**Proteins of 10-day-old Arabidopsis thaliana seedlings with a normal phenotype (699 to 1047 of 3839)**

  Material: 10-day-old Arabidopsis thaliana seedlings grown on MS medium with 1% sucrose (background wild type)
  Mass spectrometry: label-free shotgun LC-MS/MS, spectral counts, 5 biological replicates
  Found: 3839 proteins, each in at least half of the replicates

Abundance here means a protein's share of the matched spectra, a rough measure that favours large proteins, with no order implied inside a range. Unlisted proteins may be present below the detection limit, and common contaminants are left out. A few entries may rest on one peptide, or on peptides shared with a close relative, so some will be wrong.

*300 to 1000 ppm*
symbol	description
ACC1	Acetyl-CoA carboxylase 1
ALAAT1	Alanine aminotransferase 1, mitochondrial
ALDH10A8	Aminoaldehyde dehydrogenase ALDH10A8, chloroplastic
ALDH12A1	Delta-1-pyrroline-5-carboxylate dehydrogenase 12A1, mitochondrial
ALDH7B4	Aldehyde dehydrogenase family 7 member B4
ARGAH2	Arginase 2, chloroplastic/mitochondrial
AT1G03230.1	Eukaryotic aspartyl protease family protein
At1g03680	Thioredoxin M1, chloroplastic
At1g04170	eukaryotic translation initiation factor 2 gamma subunit
At1g04420	NAD(P)-linked oxidoreductase superfamily protein
At1g06690	Uncharacterized oxidoreductase At1g06690, chloroplastic
At1g07660	Histone H4
At1g07790	Histone H2B.1
AT1G29250.1	Alba DNA/RNA-binding protein
At1g52360	Coatomer subunit beta'-2
AT1G56050.1	GTP-binding protein-related
At1g57770	FAD/NAD(P)-binding oxidoreductase family protein
At1g63660	GMP synthase (glutamine-hydrolyzing), putative / glutamine amidotransferase, putative
At1g71500	Rieske (2Fe-2S) domain-containing protein
At1g76160	SKU5 similar 5
At2g17340	Damage-control phosphatase At2g17340
At2g21620	Adenine nucleotide alpha hydrolases-like superfamily protein
At2g25970	KH domain-containing protein
At2g34040	Apoptosis inhibitory protein 5 (API5)
At2g37470	Histone H2B.4
At3g02200	Proteasome component (PCI) domain protein
At3g04600	Tryptophan--tRNA ligase, cytoplasmic
At3g08943	ARM repeat superfamily protein
At3g11400	eukaryotic translation initiation factor 3G1
At3g12390	Nascent polypeptide-associated complex subunit alpha-like protein 1
At3g13860	Chaperonin CPN60-like 2, mitochondrial
At3g15980	Coatomer subunit beta'-3
At3g23600	alpha/beta-Hydrolases superfamily protein
AT3G23700.1	Nucleic acid-binding proteins superfamily
At3g24170	Glutathione reductase, cytosolic
At3g24190	Protein kinase superfamily protein
At3g26450	Polyketide cyclase/dehydrase and lipid transport superfamily protein
At3g44330	INVOLVED IN: protein processing
At3g62530	ARM repeat superfamily protein
At4g02530	Thylakoid lumenal 16.5 kDa protein, chloroplastic
At4g10480	Nascent polypeptide-associated complex subunit alpha-like protein 4
At4g18810	NAD(P)-binding Rossmann-fold superfamily protein
At4g19880	Glutathione S-transferase family protein
AT4G22010.1	SKU5 similar 4
At4g24830	Argininosuccinate synthase, chloroplastic
At4g33760	Aspartate--tRNA ligase, chloroplastic/mitochondrial
At5g02240	Uncharacterized protein At5g02240
AT5G08540.1	unknown protein
AT5G08570.1	Pyruvate kinase family protein
At5g11200	DEAD/DEAH box RNA helicase family protein
At5g13850	Nascent polypeptide-associated complex subunit alpha-like protein 3
AT5G17170.2	rubredoxin family protein
At5g23890	LOCATED IN: mitochondrion, chloroplast thylakoid membrane, chloroplast, plastid, chloroplast envelope
AT5G25780.1	eukaryotic translation initiation factor 3B-2
At5g28840	GDP-mannose 3,5-epimerase
At5g38660	acclimation of photosynthesis to environment
At5g44320	Eukaryotic translation initiation factor 3 subunit 7 (eIF-3)
At5g48220	Aldolase-type TIM barrel family protein
At5g59910	Histone H2B.11
ATS1	Glycerol-3-phosphate acyltransferase, chloroplastic
BFRUCT4	Acid beta-fructofuranosidase 4, vacuolar
BGLU18	Beta-D-glucopyranosyl abscisate beta-glucosidase
BIG5	Brefeldin A-inhibited guanine nucleotide-exchange protein 5
BOU	Mitochondrial carnitine/acylcarnitine carrier-like protein
BTR1	Protein BTR1
CBR1	NADH--cytochrome b5 reductase 1
CCT2	T-complex protein 1 subunit beta
CCT6B	T-complex protein 1 subunit zeta 2
CDSP32	Thioredoxin-like protein CDSP32, chloroplastic
CLPP3	ATP-dependent Clp protease proteolytic subunit 3, chloroplastic
CLPP4	ATP-dependent Clp protease proteolytic subunit 4, chloroplastic
CLPP5	ATP-dependent Clp protease proteolytic subunit 5, chloroplastic
CLPT1	ATP-dependent Clp protease ATP-binding subunit CLPT1, chloroplastic
CP33	RNA-binding protein CP33, chloroplastic
CPFTSY	Cell division protein FtsY homolog, chloroplastic
CSN4	COP9 signalosome complex subunit 4
CYC1-2	Cytochrome c1 2, heme protein, mitochondrial
CYP18-3	Peptidyl-prolyl cis-trans isomerase CYP18-3
CYTB5-D	Cytochrome B5 isoform D
DGR2	Protein DUF642 L-GALACTONO-1,4-LACTONE-RESPONSIVE GENE 2
DHAR3	Glutathione S-transferase DHAR3, chloroplastic
DHS2	Phospho-2-dehydro-3-deoxyheptonate aldolase 2, chloroplastic
DJ1A	Protein DJ-1 homolog A
DTC	Mitochondrial dicarboxylate/tricarboxylate transporter DTC
ECT2	YTH domain-containing protein ECT2
EIF4A3	Eukaryotic initiation factor 4A-III homolog
EMB1027	Arginine--tRNA ligase, chloroplastic/mitochondrial
EMB2768	Tyrosine--tRNA ligase, chloroplastic/mitochondrial
EMB3004	Bifunctional 3-dehydroquinate dehydratase/shikimate dehydrogenase, chloroplastic
ENO1	Enolase 1, chloroplastic
FC2	Ferrochelatase-2, chloroplastic
FIB1	rRNA 2'-O-methyltransferase fibrillarin 1
FQR1	NAD(P)H dehydrogenase (quinone) FQR1
G6PD1	Glucose-6-phosphate 1-dehydrogenase 1, chloroplastic
GAD1	Glutamate decarboxylase 1
GAPCP1	Glyceraldehyde-3-phosphate dehydrogenase GAPCP1, chloroplastic
GDH1	Glutamate dehydrogenase 1
GDH3	Glycine cleavage system H protein 3, mitochondrial
GDI1	Guanosine nucleotide diphosphate dissociation inhibitor 1
GDI2	Guanosine nucleotide diphosphate dissociation inhibitor 2
GLN1-1	Glutamine synthetase cytosolic isozyme 1-1
GLU2	Ferredoxin-dependent glutamate synthase 2, chloroplastic
GLX1	Lactoylglutathione lyase GLX1
GLYR2	Glyoxylate/succinic semialdehyde reductase 2, chloroplastic
GPX6	Probable phospholipid hydroperoxide glutathione peroxidase 6, mitochondrial
GRXS16	Bifunctional monothiol glutaredoxin-S16, chloroplastic
GSTF6	Glutathione S-transferase F6
HCF101	Fe-S cluster assembly factor HCF101, chloroplastic
HCF173	Protein HIGH CHLOROPHYLL FLUORESCENCE PHENOTYPE 173, chloroplastic
HEME1	Uroporphyrinogen decarboxylase 1, chloroplastic
HHL1	Protein HHL1, chloroplastic
HSP90-1	Heat shock protein 90-1
IAR4	Pyruvate dehydrogenase E1 component subunit alpha-2, mitochondrial
IBI1	Aspartate--tRNA ligase 2, cytoplasmic
IDH6	Isocitrate dehydrogenase [NAD] catalytic subunit 6, mitochondrial
ISPH	4-hydroxy-3-methylbut-2-enyl diphosphate reductase, chloroplastic
JAL11	Jacalin-related lectin 11
KIN14A	Kinesin-like protein KIN-14A
LA1	La protein 1
LACS4	Long chain acyl-CoA synthetase 4
LACS6	Long chain acyl-CoA synthetase 6, peroxisomal
LAP2	Leucine aminopeptidase 2, chloroplastic
LHCB3	Chlorophyll a-b binding protein 3, chloroplastic
MAP65-1	65-kDa microtubule-associated protein 1
MLP423	MLP-like protein 423
MSD1	Superoxide dismutase [Mn] 1, mitochondrial
NAD-ME1	NAD-dependent malic enzyme 1, mitochondrial
NAP1;2	Nucleosome assembly protein 1;2
NDC1	Alternative NAD(P)H-ubiquinone oxidoreductase C1, chloroplastic/mitochondrial
NOP5-2	Probable nucleolar protein 5-2
NSF	Vesicle-fusing ATPase
OASC	Cysteine synthase, mitochondrial
OST48	Dolichyl-diphosphooligosaccharide--protein glycosyltransferase 48 kDa subunit
P67	Pentatricopeptide repeat-containing protein At4g16390, chloroplastic
PAD1	Proteasome subunit alpha type-7-A
PAE1	Proteasome subunit alpha type-5-A
PAE2	Proteasome subunit alpha type-5-B
PAP3	Probable plastid-lipid-associated protein 3, chloroplastic
PAP4	Probable plastid-lipid-associated protein 4, chloroplastic
PAP8	Probable plastid-lipid-associated protein 8, chloroplastic
PAT	Bifunctional aspartate aminotransferase and glutamate/aspartate-prephenate aminotransferase
PATL4	Patellin-4
PBG1	Proteasome subunit beta type-4
PCK1	Phosphoenolpyruvate carboxykinase (ATP) 1
PDS	15-cis-phytoene desaturase, chloroplastic/chromoplastic
PHB2	Prohibitin-2, mitochondrial
PHB3	Prohibitin-3, mitochondrial
PMD2	Peroxisomal and mitochondrial division factor 2
PME3	Pectinesterase/pectinesterase inhibitor 3
PPOX1	Protoporphyrinogen oxidase 1, chloroplastic
PRXIIF	Peroxiredoxin-2F, mitochondrial
psaA	Photosystem I P700 chlorophyll a apoprotein A1
PSAH2	Photosystem I reaction center subunit VI-2, chloroplastic
PSAL	Photosystem I reaction center subunit XI, chloroplastic
PSAT2	Phosphoserine aminotransferase 2, chloroplastic
PSRP2	Small ribosomal subunit protein cS22
PUMP1	Mitochondrial uncoupling protein 1
PUR7	Phosphoribosylaminoimidazole-succinocarboxamide synthase, chloroplastic
PYG7	Tetratricopeptide repeat domain-containing protein PYG7, chloroplastic
QCR7-1	Cytochrome b-c1 complex subunit 7-1, mitochondrial
RABA2C	Ras-related protein RABA2c
RABA2D	Ras-related protein RABA2d
RACK1B	Small ribosomal subunit protein RACK1y
RACK1C	Small ribosomal subunit protein RACK1x
RFNR1	Ferredoxin--NADP reductase, root isozyme 1, chloroplastic
RH11	DEAD-box ATP-dependent RNA helicase 11
RIDA	Reactive Intermediate Deaminase A, chloroplastic
RPL10	Large ribosomal subunit protein uL10c
RPL11	Large ribosomal subunit protein uL11c
RPL13AA	Large ribosomal subunit protein uL13z
RPL13AB	Large ribosomal subunit protein uL13y
RPL14A	Large ribosomal subunit protein eL14z
RPL17A	Large ribosomal subunit protein uL22z
RPL18AB	Large ribosomal subunit protein eL20y
RPL21	Large ribosomal subunit protein bL21c
rpl22	Large ribosomal subunit protein uL22c
RPL26A	Large ribosomal subunit protein uL24z
RPL31	Large ribosomal subunit protein bL31c
RPL4	Large ribosomal subunit protein uL4c
RPL7AA	Large ribosomal subunit protein eL8z
RPL7C	Large ribosomal subunit protein uL30x
RPN11	26S proteasome non-ATPase regulatory subunit 14 homolog
RPN1B	26S proteasome non-ATPase regulatory subunit 2 homolog B
RPN3A	26S proteasome non-ATPase regulatory subunit 3 homolog A
RPN5A	26S proteasome non-ATPase regulatory subunit 12 homolog A
RPN6	26S proteasome non-ATPase regulatory subunit 11 homolog
RPP1A	Large ribosomal subunit protein P1w
RPS10B	Small ribosomal subunit protein eS10y
RPS17A	Small ribosomal subunit protein eS17z
rps2	Small ribosomal subunit protein uS2c
rps4	Small ribosomal subunit protein uS4c
RPS7C	Small ribosomal subunit protein eS7x
RPS9B	Small ribosomal subunit protein uS4z
RPT5B	26S proteasome regulatory subunit 6A homolog B
SBT1.4	Subtilisin-like protease SBT1.4
SDH	Sorbitol dehydrogenase
SDH5	Succinate dehydrogenase subunit 5, mitochondrial
SOQ1	Protein SUPPRESSOR OF QUENCHING 1, chloroplastic
SOX	Sulfite oxidase
SPDSYN2	Spermidine synthase 2
SPP	Stromal processing peptidase, chloroplastic
SPP2	Probable sucrose-phosphatase 2
TGG2	Myrosinase 2
TIC55	Protein TIC 55, chloroplastic
TIF3B1	Eukaryotic translation initiation factor 3 subunit B
TIF3D1	Eukaryotic translation initiation factor 3 subunit D
TIL	Temperature-induced lipocalin-1
TMN8	Transmembrane 9 superfamily member 8
TRXM2	Thioredoxin M2, chloroplastic
UBP13	Ubiquitin C-terminal hydrolase 13
UGD4	UDP-glucose 6-dehydrogenase 4
UGE1	Bifunctional UDP-glucose 4-epimerase and UDP-xylose 4-epimerase 1
UGT78D1	Flavonol-3-O-rhamnosyltransferase
UPP	Uracil phosphoribosyltransferase, chloroplastic
VDAC3	Mitochondrial outer membrane protein porin 3
VHA-E1	V-type proton ATPase subunit E1
VHA-H	V-type proton ATPase subunit H
WIN1	Acetylornithine aminotransferase, chloroplastic/mitochondrial
ZEP	Zeaxanthin epoxidase, chloroplastic

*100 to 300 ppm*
gene	description
ABCB28	ABC transporter B family member 28
ABCI6	ABC transporter I family member 6, chloroplastic
AMC4	Metacaspase-4
APP2	Aminopeptidase P2
ASE2	Amidophosphoribosyltransferase 2, chloroplastic
At1g06550	3-hydroxyisobutyryl-CoA hydrolase-like protein 5
At1g12800	Nucleic acid-binding, OB-fold-like protein
At1g16350	Inosine-5'-monophosphate dehydrogenase 2
At1g24360	3-oxoacyl-[acyl-carrier-protein] reductase, chloroplastic
At1g30630	Coatomer subunit epsilon-1
At1g72550	Phenylalanine--tRNA ligase beta subunit, cytoplasmic
At1g73230	Nascent polypeptide-associated complex subunit beta
At1g75280	Isoflavone reductase homolog P3
At2g18110	Elongation factor 1-delta 2
At2g19940	Probable N-acetyl-gamma-glutamyl-phosphate reductase, chloroplastic
At2g21250	NAD(P)-linked oxidoreductase superfamily protein
At2g34460	Uncharacterized protein At2g34460, chloroplastic
At2g35040	AICARFT/IMPCHase bienzyme family protein
At3g02880	Probable inactive receptor kinase At3g02880
AT3G04260.1	plastid transcriptionally active 3
At3g12050	Aha1 domain-containing protein
At3g20370	TRAF-like family protein
AT3G47800.1	Galactose mutarotase-like superfamily protein
At3g62360	Carbohydrate-binding-like fold
At3g63540	Thylakoid lumenal 19 kDa protein, chloroplastic
At4g01870	tolB protein-related
At4g09040	RNA-binding (RRM/RBD/RNP motifs) family protein
At4g17830	Acetylornithine deacetylase
At4g27585	SPFH/Band 7/PHB domain-containing membrane-associated protein family
At4g31490	Coatomer subunit beta-2
At4g33360	NAD(P)-binding Rossmann-fold superfamily protein
AT5G03880.1	Thioredoxin family protein
At5g10920	Argininosuccinate lyase, chloroplastic
At5g11560	catalytics
At5g19370	Rhodanese-like/PpiC domain-containing protein 12, chloroplastic
At5g65750	2-oxoglutarate dehydrogenase, E1 component
ATAB2	Protein TAB2 homolog, chloroplastic
BAM3	Beta-amylase 3, chloroplastic
CBSX3	CBS domain-containing protein CBSX3, mitochondrial
CCH	Copper transport protein CCH
CHI1	Chalcone--flavanone isomerase 1
CLPR2	ATP-dependent Clp protease proteolytic subunit-related protein 2, chloroplastic
CLPR4	ATP-dependent Clp protease proteolytic subunit-related protein 4, chloroplastic
CSI1	Protein CELLULOSE SYNTHASE INTERACTIVE 1
CYP19-1	Peptidyl-prolyl cis-trans isomerase CYP19-1
DHS1	Phospho-2-dehydro-3-deoxyheptonate aldolase 1, chloroplastic
DRP3A	Dynamin-related protein 3A
DRP3B	Dynamin-related protein 3B
EDD1	Glycine--tRNA ligase, chloroplastic/mitochondrial 2
EIF4G	Eukaryotic translation initiation factor 4G
EMB2247	Valine--tRNA ligase, chloroplastic/mitochondrial 2
FER1	Ferritin-1, chloroplastic
FUC95A	Alpha-L-fucosidase 2
G6PD2	Glucose-6-phosphate 1-dehydrogenase 2, chloroplastic
G6PD5	Glucose-6-phosphate 1-dehydrogenase 5, cytoplasmic
GDPDL4	Glycerophosphodiester phosphodiesterase GDPDL4
GER3	Germin-like protein subfamily 3 member 3
GSTF10	Glutathione S-transferase F10
GSTF7	Glutathione S-transferase F7
HCF244	Protein HIGH CHLOROPHYLL FLUORESCENCE PHENOTYPE 244, chloroplastic
HISN1A	ATP phosphoribosyltransferase 1, chloroplastic
HISN8	Histidinol dehydrogenase, chloroplastic
HOP2	Hsp70-Hsp90 organizing protein 2
HSP70-17	Heat shock 70 kDa protein 17
IMPA1	Importin subunit alpha-1
KEA2	K(+) efflux antiporter 2, chloroplastic
KPNB1	Importin subunit beta-1
LEC	Lectin-like protein LEC
LTL1	GDSL esterase/lipase LTL1
LYSA2	Diaminopimelate decarboxylase 2, chloroplastic
ndhU	NAD(P)H-quinone oxidoreductase subunit U, chloroplastic
NIT3	Nitrilase 3
PAP10	Probable plastid-lipid-associated protein 10, chloroplastic
PAP13	Probable plastid-lipid-associated protein 13, chloroplastic
PBF1	Proteasome subunit beta type-1
PDIL1-3	Protein disulfide isomerase-like 1-3
PGRL1A	PGR5-like protein 1A, chloroplastic
PIP1-2	Aquaporin PIP1-2
PIP2-7	Aquaporin PIP2-7
PLAT1	PLAT domain-containing protein 1
PMRT15	Protein arginine N-methyltransferase 1.5
PP2AA2	Serine/threonine-protein phosphatase 2A 65 kDa regulatory subunit A beta isoform
PPL1	PsbP-like protein 1, chloroplastic
PRFB1	Peptide chain release factor PrfB1, chloroplastic
PRS4	Ribose-phosphate pyrophosphokinase 4
PRXIIB	Peroxiredoxin-2B
PSA3	Photosystem I assembly factor PSA3, chloroplastic
PSBR	Photosystem II 10 kDa polypeptide, chloroplastic
RABA1A	Ras-related protein RABA1a
RABG3F	Ras-related protein RABG3f
RCCR	Red chlorophyll catabolite reductase, chloroplastic
RD19A	Cysteine protease RD19A
RFNR2	Ferredoxin--NADP reductase, root isozyme 2, chloroplastic
RNJ	Ribonuclease J
RP1	Pyruvate, phosphate dikinase regulatory protein 1, chloroplastic
RPL12C	Large ribosomal subunit protein uL11x
RPL13B	Large ribosomal subunit protein eL13z
rpl2-A	Large ribosomal subunit protein uL2cz/uL2cy
RPL22B	Large ribosomal subunit protein eL22z
RPL23AB	Large ribosomal subunit protein uL23y
RPL24	Large ribosomal subunit protein uL24c
RPL28A	Large ribosomal subunit protein eL28z
RPL7D	Large ribosomal subunit protein uL30w
RPL8A	Large ribosomal subunit protein uL2z
RPL8C	Large ribosomal subunit protein uL2x
RPN3B	26S proteasome non-ATPase regulatory subunit 3 homolog B
RPN9B	26S proteasome non-ATPase regulatory subunit 13 homolog B
RPP1C	Large ribosomal subunit protein P1y
RPS10C	Small ribosomal subunit protein eS10x
RPS24A	Small ribosomal subunit protein eS24z
rps5	Small ribosomal subunit protein uS5c
RPS5B	Small ribosomal subunit protein uS7y
SG1	protein SLOW GREEN 1, chloroplastic
SS1	Starch synthase 1, chloroplastic/amyloplastic
SSL12	Protein STRICTOSIDINE SYNTHASE-LIKE 12
STR4	Rhodanese-like domain-containing protein 4, chloroplastic
THF1	Protein THYLAKOID FORMATION 1, chloroplastic
TMN9	Transmembrane 9 superfamily member 9
TRX3	Thioredoxin H3
TSB1	Tryptophan synthase beta chain 1, chloroplastic
TUBA1	Tubulin alpha-1 chain
UBP12	Ubiquitin C-terminal hydrolase 12
UMK3	UMP-CMP kinase 3
UXS3	UDP-glucuronic acid decarboxylase 3
UXS4	UDP-glucuronic acid decarboxylase 4
VDAC2	Mitochondrial outer membrane protein porin 2
VDE1	Violaxanthin de-epoxidase, chloroplastic
VHA-a2	V-type proton ATPase subunit a2
VHA-D	V-type proton ATPase subunit D
VLN4	Villin-4